**Cer 18:1;O2/22:1**

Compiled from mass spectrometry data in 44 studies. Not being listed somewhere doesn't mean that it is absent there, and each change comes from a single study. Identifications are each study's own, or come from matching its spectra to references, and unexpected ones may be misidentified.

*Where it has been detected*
  liver (Mus musculus) | 11 studies
  blood plasma (Homo sapiens) | 4 studies
  brain (Mus musculus) | 2 studies
  blood serum (Mus musculus) | 2 studies
  bone marrow-derived macrophages (Mus musculus) | 2 studies
  liver tumor (Mus musculus) | 2 studies
  blood plasma (Mus musculus) | 2 studies
  blood plasma (Rattus norvegicus) | 2 studies
  17CM98 cells (Canis lupus familiaris) | 1 study
  Abram cells (Canis lupus familiaris) | 1 study
  Angus cells (Canis lupus familiaris) | 1 study
  Bliley cells (Canis lupus familiaris) | 1 study
  C2 cells (Canis lupus familiaris) | 1 study
  CML6M cells (Canis lupus familiaris) | 1 study
  CMT12 cells (Canis lupus familiaris) | 1 study
  CMT27 cells (Canis lupus familiaris) | 1 study
  CTAC cells (Canis lupus familiaris) | 1 study
  D17 cells (Canis lupus familiaris) | 1 study
  DH82 cells (Canis lupus familiaris) | 1 study
  HMPOS cells (Canis lupus familiaris) | 1 study
  Nike cells (Canis lupus familiaris) | 1 study
  OS24 cells (Canis lupus familiaris) | 1 study
  OSA8 cells (Canis lupus familiaris) | 1 study
  PARKS cells (Canis lupus familiaris) | 1 study
  SB cells (Canis lupus familiaris) | 1 study
  STSA-1 cells (Canis lupus familiaris) | 1 study
  Tyler1 cells (Canis lupus familiaris) | 1 study
  Tyler2 cells (Canis lupus familiaris) | 1 study
  HEK293 cells (Homo sapiens) | 1 study
  dermal fibroblasts (Homo sapiens) | 1 study
  esophagus (Homo sapiens) | 1 study
  brain organoids (Homo sapiens) | 1 study
  hippocampus (Homo sapiens) | 1 study
  MCF-7 cells (Homo sapiens) | 1 study
  T-47D cells (Homo sapiens) | 1 study
  A549 cells (Homo sapiens) | 1 study
  T3M4 cells (Homo sapiens) | 1 study
  glioblastoma stem cells (Homo sapiens) | 1 study
  adrenal gland (Mus musculus) | 1 study
  brown adipose tissue (Mus musculus) | 1 study
  feces (Mus musculus) | 1 study
  testis (Mus musculus) | 1 study
  cecum (Mus musculus) | 1 study
  cecum (Mus musculus with Bacteroides thetaiotaomicron) | 1 study
  cortical neurons (Mus musculus) | 1 study
  ear skin (Mus musculus) | 1 study
  blood serum (Mus musculus with Toxoplasma gondii) | 1 study
  retina (Mus musculus) | 1 study
  choroid/RPE (Mus musculus) | 1 study
  cerebral cortex (Mus musculus) | 1 study
  CD4+ T cells (Mus musculus) | 1 study
  blood serum (Rattus norvegicus) | 1 study
  liver (Rattus norvegicus) | 1 study
  optic chiasm (Xenopus laevis) | 1 study
  optic tectum (Xenopus laevis) | 1 study

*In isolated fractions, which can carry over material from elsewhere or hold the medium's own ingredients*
  SH-SY5Y cells, endolysosomes (Homo sapiens) | 1 study
  U2OS cells, mitochondria (Homo sapiens) | 1 study
  U2OS cells, SMA-solubilized mitochondrial membranes (Homo sapiens) | 1 study
  SK-MEL-28 cells, extracellular vesicles (Homo sapiens) | 1 study
  heart, mitochondria (Mus musculus) | 1 study
  skeletal muscle, mitochondria (Mus musculus) | 1 study

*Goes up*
  blood plasma of Ldlr-/- mice fed a high-fat diet; trans fat high-fat diet vs cis fat high-fat diet: 3.1x (n=10)
  blood plasma of adult human donors; diabetic kidney disease vs healthy control: 1.5x (n=15)
  serum of adult male C57BL/6 mice; high-fat diet vs chow diet, both with plain water: 1.7x (n=11)
  bone marrow-derived macrophages from male C57BL/6J mice; TLR2 ligand (48 h) vs untreated: 1.7x (n=4)
  bone marrow-derived macrophages from male C57BL/6J mice; TLR3 ligand (48 h) vs untreated: 2.1x (n=4)
  bone marrow-derived macrophages from male C57BL/6J mice; TLR4 ligand (48 h) vs untreated: 2.6x (n=4)
  bone marrow-derived macrophages from male C57BL/6J mice; TLR7 ligand (48 h) vs untreated: 2.1x (n=4); this study has 3 more such comparisons
  bone marrow-derived macrophages differentiated in culture from C57BL/6J mice; TLR3 ligand (24 h) vs untreated: 3.5x (n=4)
  bone marrow-derived macrophages differentiated in culture from C57BL/6J mice; TLR4 ligand (24 h) vs untreated: 1.7x (n=4)
  bone marrow-derived macrophages differentiated in culture from C57BL/6J mice; TLR7 ligand (24 h) vs untreated: 1.6x (n=4)
  bone marrow-derived macrophages differentiated in culture from C57BL/6J mice; TLR9 ligand (24 h) vs untreated: 1.6x (n=4); this study has 5 more such comparisons
  bone marrow-derived macrophages from C57BL/6J mice; TLR2 ligand (48 h) vs untreated, wild type: 2.3x (n=4)
  bone marrow-derived macrophages from C57BL/6J mice; TLR3 ligand (48 h) vs untreated, wild type: 2.5x (n=3)
  bone marrow-derived macrophages from C57BL/6J mice; TLR4 ligand (48 h) vs untreated, wild type: 2x (n=4)
  bone marrow-derived macrophages from C57BL/6J mice; TLR2 ligand (48 h) vs untreated, TRIF knockout: 2x (n=4); this study has 2 more such comparisons
  bone marrow-derived macrophages from C57BL/6J mice; TLR2 ligand (48 h) vs untreated: 1.7x (n=4)
  bone marrow-derived macrophages from C57BL/6J mice; TLR3 ligand (48 h) vs untreated: 2x (n=4)
  bone marrow-derived macrophages from C57BL/6J mice; TLR7 ligand (48 h) vs untreated: 1.8x (n=4)
  bone marrow-derived macrophages from C57BL/6J mice; TLR9 ligand (48 h) vs untreated: 1.8x (n=4)
  bone marrow-derived macrophages from C57BL/6J mice; TLR4 ligand (48 h) vs untreated, in MyD88 knockout: 2x (n=4)
  bone marrow-derived macrophages from C57BL/6J mice, wild-type; interferon-beta vs untreated: 1.9x (n=4)
  bone marrow-derived macrophages from C57BL/6J mice, wild-type; interferon-gamma vs untreated: 1.8x (n=4)
  bone marrow-derived macrophages from C57BL/6J mice, wild-type; TLR3 ligand vs untreated: 3.2x (n=4)
  bone marrow-derived macrophages from C57BL/6J mice, wild-type; TLR4 ligand vs untreated: 3.2x (n=4); this study has 2 more such comparisons
  human iPSC-derived brain organoids; PTEN, TP53, CDKN2A and CDKN2B knockout vs wild type, both 1 month old: 1.5x (n=5)
  human iPSC-derived brain organoids; PTEN and TP53 knockout vs wild type, both 4 months old: 1.9x (n=5)
  human iPSC-derived brain organoids; PTEN, TP53, CDKN2A and CDKN2B knockout vs wild type, both 4 months old: 1.8x (n=5)
  ear skin of mice at 10 weeks of age; Spade vs wild type at 10 weeks: 2.6x (n=3)
  liver of Ldlr-/- mice fed a high-fat diet; trans vs cis unsaturated high-fat diet: 2.3x (n=9)
  testis of 8-10 week old male C57BL/6J mice; Fads2 knockout vs wild type: 1.6x (n=3)

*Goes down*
  human A549 lung cancer cells with doxycycline-inducible NRF2 shRNA and rescue construct; NRF2 Neh4,5 mutant vs luciferase construct, both with doxycycline: 1.9x (n=4)
  blood plasma of rats fed a high-fat diet vs blood plasma of rats fed a low-fat control diet; high-fat diet vs low-fat control diet, before meal: 3.4x (n=10)
  blood plasma of rats fed a high-fat diet vs blood plasma of rats fed a low-fat control diet; high-fat diet vs low-fat control diet, after meal: 2.4x (n=10)
  blood plasma of Ldlr-/- mice fed a high-fat diet; myriocin vs no myriocin, both on cis unsaturated fat high-fat diet: 2.7x (n=9)
  blood plasma of Ldlr-/- mice fed a high-fat diet; myriocin vs no myriocin, both on trans unsaturated fat high-fat diet: 2.4x (n=10)
  serum of adult male C57BL/6 mice 7 weeks after infection or mock infection; Toxoplasma gondii infection (7 weeks) vs uninfected: 1.9x (n=9)
  bone marrow-derived macrophages from male C57BL/6J mice; acetylated LDL preload vs untreated: 2.1x (n=4)
  bone marrow-derived macrophages from mice; LPS plus IFNγ vs untreated: 2.5x (n=4)
  human dermal fibroblasts; GOLPH3 overexpression vs untreated: 1.8x (n=3)
  human RKI1 patient-derived glioblastoma stem cells; CMPD1 (25 µM, 14 days) persister cells vs untreated parent cells: 7.9x (n=3)
  liver of adult male C57BL/6J mice; serine/glycine-free high fat diet vs high fat diet, both with vehicle: 1.9x (n=12)
  liver of adult male C57BL/6J mice; serine/glycine-free vs control high fat diet, both with vehicle: 1.6x (n=10)
  liver of adult male C57BL/6J mice; high fat diet vs low fat diet, both with vehicle: 1.6x (n=10)
  liver of adult male C57BL/6JRcc mice; high-fat diet vs control diet after lactation, control diet from mother and during lactation: 2.4x (n=3)
  liver of Ldlr-/- mice fed a high-fat diet; myriocin vs no myriocin, both on cis unsaturated high-fat diet: 1.7x (n=9)
  liver tumors of male Alb-Cre mice aged 18 months vs livers of male Alb-Cre mice aged 18 months; SART1 knockout liver tumors vs wild type liver, at 18 months: 2.2x (n=3)